LPE 16:0 (entries 1 to 196 of 392)

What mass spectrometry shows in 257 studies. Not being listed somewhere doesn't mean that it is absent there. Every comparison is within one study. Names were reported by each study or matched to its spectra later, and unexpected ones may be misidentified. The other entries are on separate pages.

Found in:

- blood plasma (Homo sapiens) [41 studies]
- liver (Mus musculus) [20 studies]
- blood serum (Homo sapiens) [14 studies]
- blood plasma (Mus musculus) [14 studies]
- blood serum (Mus musculus) [13 studies]
- feces (Homo sapiens) [7 studies]
- heart (Mus musculus) [6 studies]
- cecal contents (Mus musculus) [6 studies]
- brain (Mus musculus) [5 studies]
- blood plasma (Rattus norvegicus) [5 studies]
- retina (Mus musculus) [4 studies]
- lung (Mus musculus) [4 studies]
- cerebral cortex (Mus musculus) [4 studies]
- liver (Homo sapiens) [3 studies]
- feces (Mus musculus) [3 studies]
- kidney (Mus musculus) [3 studies]
- skeletal muscle (Mus musculus) [3 studies]
- sciatic nerve (Mus musculus) [3 studies]
- feces (microbial community with Homo sapiens) [3 studies]
- blood serum (Canis lupus familiaris) [2 studies]
- head (Drosophila melanogaster) [2 studies]
- breast cancer cell lines (Homo sapiens) [2 studies]
- kidney cancer cell lines (Homo sapiens) [2 studies]
- liver cancer cell lines (Homo sapiens) [2 studies]
- prostate cancer cell lines (Homo sapiens) [2 studies]
- stomach cancer cell lines (Homo sapiens) [2 studies]
- thyroid cancer cells (Homo sapiens) [2 studies]
- urinary tract cancer cells (Homo sapiens) [2 studies]
- HEK293 cells (Homo sapiens) [2 studies]
- Huh-7 Lok cells (Homo sapiens) [2 studies]
- subcutaneous adipose tissue (Homo sapiens) [2 studies]
- umbilical cord blood plasma (Homo sapiens) [2 studies]
- blood (Homo sapiens) [2 studies]
- A549 cells (Homo sapiens) [2 studies]
- left ventricle (Homo sapiens) [2 studies]
- HT-1080 cells (Homo sapiens) [2 studies]
- iPSC-derived microglia (Homo sapiens) [2 studies]
- Hep3B cells (Homo sapiens) [2 studies]
- ear skin (Mus musculus) [2 studies]
- cecum (Mus musculus) [2 studies]
- bone marrow-derived macrophages (Mus musculus) [2 studies]
- small intestine contents (Mus musculus) [2 studies]
- basal ganglia (Mus musculus) [2 studies]
- cerebellum (Mus musculus) [2 studies]
- hippocampus (Mus musculus) [2 studies]
- hypothalamus (Mus musculus) [2 studies]
- medulla (Mus musculus) [2 studies]
- midbrain (Mus musculus) [2 studies]
- olfactory bulb (Mus musculus) [2 studies]
- pons (Mus musculus) [2 studies]
- thalamus (Mus musculus) [2 studies]
- lung airways (Mus musculus) [2 studies]
- spinal cord (Mus musculus) [2 studies]
- cerebrum (Mus musculus) [2 studies]
- right ventricle (Ovis aries) [2 studies]
- colon (Rattus norvegicus) [2 studies]
- right ventricle (Rattus norvegicus) [2 studies]
- eggs (Aedes albopictus) [1 study]
- bulb (Allium sativum) [1 study]
- whole animal (Aphaenogaster picea) [1 study]
- leaf (Arabidopsis thaliana) [1 study]
- root (Arabidopsis thaliana) [1 study]
- skeletal muscle (Bos taurus) [1 study]
- duodenum (Canis lupus familiaris) [1 study]
- ileum (Canis lupus familiaris) [1 study]
- colon (Canis lupus familiaris) [1 study]
- rectum (Canis lupus familiaris) [1 study]
- blood plasma (Canis lupus familiaris) [1 study]
- MDCK cells (Canis lupus familiaris) [1 study]
- 1771 cells (Canis lupus familiaris) [1 study]
- 17CM98 cells (Canis lupus familiaris) [1 study]
- Abram cells (Canis lupus familiaris) [1 study]
- Angus cells (Canis lupus familiaris) [1 study]
- Bliley cells (Canis lupus familiaris) [1 study]
- C2 cells (Canis lupus familiaris) [1 study]
- CML10C2 cells (Canis lupus familiaris) [1 study]
- CML6M cells (Canis lupus familiaris) [1 study]
- CMT12 cells (Canis lupus familiaris) [1 study]
- CMT27 cells (Canis lupus familiaris) [1 study]
- CTAC cells (Canis lupus familiaris) [1 study]
- Cindy-HSA cells (Canis lupus familiaris) [1 study]
- D17 cells (Canis lupus familiaris) [1 study]
- DH82 cells (Canis lupus familiaris) [1 study]
- Den-HSA cells (Canis lupus familiaris) [1 study]
- Gracie cells (Canis lupus familiaris) [1 study]
- HMPOS cells (Canis lupus familiaris) [1 study]
- Jones cells (Canis lupus familiaris) [1 study]
- Kinsey cells (Canis lupus familiaris) [1 study]
- McKinley cells (Canis lupus familiaris) [1 study]
- Moresco cells (Canis lupus familiaris) [1 study]
- Nike cells (Canis lupus familiaris) [1 study]
- OS24 cells (Canis lupus familiaris) [1 study]
- OSA8 cells (Canis lupus familiaris) [1 study]
- PARKS cells (Canis lupus familiaris) [1 study]
- SB cells (Canis lupus familiaris) [1 study]
- STSA-1 cells (Canis lupus familiaris) [1 study]
- Tyler1 cells (Canis lupus familiaris) [1 study]
- Tyler2 cells (Canis lupus familiaris) [1 study]
- Yamane cells (Canis lupus familiaris) [1 study]
- mother bulb (Corydalis yanhusuo) [1 study]
- son bulb (Corydalis yanhusuo) [1 study]
- cultured cells (Cryptococcus neoformans) [1 study]
- skeletal muscle (Danio rerio) [1 study]
- larva (Danio rerio) [1 study]
- fruit (Eriobotrya japonica) [1 study]
- fruit (Fragaria x ananassa) [1 study]
- whole body (Haemonchus contortus) [1 study]
- autonomic ganglia cancer cell lines (Homo sapiens) [1 study]
- biliary tract cancer cell lines (Homo sapiens) [1 study]
- bone cancer cell lines (Homo sapiens) [1 study]
- central nervous system cancer cell lines (Homo sapiens) [1 study]
- endometrium cancer cell lines (Homo sapiens) [1 study]
- haematopoietic and lymphoid cancer cell lines (Homo sapiens) [1 study]
- large intestine cancer cell lines (Homo sapiens) [1 study]
- lung cancer cell lines (Homo sapiens) [1 study]
- esophagus cancer cell lines (Homo sapiens) [1 study]
- ovary cancer cell lines (Homo sapiens) [1 study]
- pancreas cancer cell lines (Homo sapiens) [1 study]
- pleura cancer cell lines (Homo sapiens) [1 study]
- salivary gland cancer cell lines (Homo sapiens) [1 study]
- skin cancer cell lines (Homo sapiens) [1 study]
- soft tissue cancer cell lines (Homo sapiens) [1 study]
- upper aerodigestive tract cancer cell lines (Homo sapiens) [1 study]
- scalp (Homo sapiens) [1 study]
- urine (Homo sapiens) [1 study]
- dried blood spots (Homo sapiens) [1 study]
- Huh7 cells (Homo sapiens) [1 study]
- GSC 8-11 cells (Homo sapiens) [1 study]
- pancreatic cyst fluid (Homo sapiens) [1 study]
- skeletal muscle (Homo sapiens) [1 study]
- muscle (Homo sapiens) [1 study]
- breast milk (Homo sapiens) [1 study]
- AML cell lines (Homo sapiens) [1 study]
- B-cell ALL cell lines (Homo sapiens) [1 study]
- B-cell lymphoma cell lines (Homo sapiens) [1 study]
- CML cell lines (Homo sapiens) [1 study]
- Ewing sarcoma cell lines (Homo sapiens) [1 study]
- T-cell ALL cell lines (Homo sapiens) [1 study]
- T-cell lymphoma cell lines (Homo sapiens) [1 study]
- bile duct cancer cell lines (Homo sapiens) [1 study]
- chondrosarcoma cell lines (Homo sapiens) [1 study]
- colorectal cancer cell lines (Homo sapiens) [1 study]
- endometrial cancer cell lines (Homo sapiens) [1 study]
- esophageal cancer cell lines (Homo sapiens) [1 study]
- giant cell tumor cells (Homo sapiens) [1 study]
- glioma cells (Homo sapiens) [1 study]
- other leukemia cell lines (Homo sapiens) [1 study]
- NSCLC cell lines (Homo sapiens) [1 study]
- small cell lung cancer cells (Homo sapiens) [1 study]
- Burkitt lymphoma cell lines (Homo sapiens) [1 study]
- diffuse large B-cell lymphoma cell lines (Homo sapiens) [1 study]
- Hodgkin lymphoma cell lines (Homo sapiens) [1 study]
- medulloblastoma cell lines (Homo sapiens) [1 study]
- melanoma cell lines (Homo sapiens) [1 study]
- mesothelioma cell lines (Homo sapiens) [1 study]
- multiple myeloma cells (Homo sapiens) [1 study]
- neuroblastoma cell lines (Homo sapiens) [1 study]
- osteosarcoma cell lines (Homo sapiens) [1 study]
- ovarian cancer cell lines (Homo sapiens) [1 study]
- pancreatic cancer cell lines (Homo sapiens) [1 study]
- soft tissue sarcoma cells (Homo sapiens) [1 study]
- upper aerodigestive cancer cells (Homo sapiens) [1 study]
- K562 cells (Homo sapiens) [1 study]
- iPSC-derived cardiomyocytes (Homo sapiens) [1 study]
- tongue (Homo sapiens) [1 study]
- dedifferentiated liposarcoma cells (Homo sapiens) [1 study]
- visceral adipose tissue (Homo sapiens) [1 study]
- jejunum lumen (Homo sapiens) [1 study]
- esophagus (Homo sapiens) [1 study]
- prostate (Homo sapiens) [1 study]
- 22Rv1 cells (Homo sapiens) [1 study]
- BE(1)N cells (Homo sapiens) [1 study]
- BE(2) cells (Homo sapiens) [1 study]
- CHLA-122 cells (Homo sapiens) [1 study]
- CHLA-136 cells (Homo sapiens) [1 study]
- CHLA-15 cells (Homo sapiens) [1 study]
- CHLA-20 cells (Homo sapiens) [1 study]
- COG-N-144 cells (Homo sapiens) [1 study]
- COG-N-145 cells (Homo sapiens) [1 study]
- hepatocytes (Homo sapiens) [1 study]
- cord blood plasma (Homo sapiens) [1 study]
- HOG cells (Homo sapiens) [1 study]
- bone (Homo sapiens) [1 study]
- brain organoids (Homo sapiens) [1 study]
- saliva (Homo sapiens) [1 study]
- adipose stem cells (Homo sapiens) [1 study]
- intestinal lumen (Homo sapiens) [1 study]
- stool (Homo sapiens) [1 study]
- HEK293T cells (Homo sapiens) [1 study]
- thyroid (Homo sapiens) [1 study]
- fallopian tube epithelial cells (Homo sapiens) [1 study]
- ovarian cancer cells (Homo sapiens) [1 study]
- A549 cells (Homo sapiens with Rickettsia parkeri) [1 study]
- hippocampus (Homo sapiens) [1 study]
- red blood cells (Homo sapiens) [1 study]
- MDA-MB-231 cells (Homo sapiens) [1 study]